## Bos taurus CRELD2 (Protein disulfide isomerase CRELD2)

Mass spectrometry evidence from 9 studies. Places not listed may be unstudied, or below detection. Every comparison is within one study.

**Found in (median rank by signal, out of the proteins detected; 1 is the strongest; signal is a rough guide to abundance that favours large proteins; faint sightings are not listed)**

• myoblasts: rank 1100 of 4800 (1 study)
• testis: rank 1100 of 4400 (1 study)
• cumulus cells: rank 800 of 2100 (1 study)
• corpus luteum: rank 860 of 1700 (1 study)
• submandibular gland: rank 1800 of 3100 (1 study)
• sperm: rank 1700 of 2500 (1 study)
• MDBK cells (Bos taurus with Caprine alphaherpesvirus 1): rank 2100 of 3100 (1 study)
• anterior pituitary: rank 2600 of 3800 (1 study)
• arcuate nucleus: rank 3000 of 4300 (1 study)

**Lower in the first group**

• pregnancy month >7 vs month 1-2 [corpus luteum of German Fleckvieh dairy cows]: 1.6x (n=8)